== Francisella tularensis Polyribonucleotide nucleotidyltransferase (pnp) [A0Q5I9] ==

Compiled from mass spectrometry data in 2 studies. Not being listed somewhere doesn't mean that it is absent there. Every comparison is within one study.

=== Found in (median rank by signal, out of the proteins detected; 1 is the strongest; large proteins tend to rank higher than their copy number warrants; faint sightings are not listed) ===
- cultured cells — no. 160 of 1300 (1 study)

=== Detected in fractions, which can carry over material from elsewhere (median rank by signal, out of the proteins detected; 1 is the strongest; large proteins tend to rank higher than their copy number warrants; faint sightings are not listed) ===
- cultured cells, membranes — no. 14 of 1100 (1 study)

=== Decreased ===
- lpxD1 null mutant vs wild type, both at 21 °C — membrane-enriched fraction of Francisella tularensis subsp. novicida U112 cultures — 1.6x (n=3)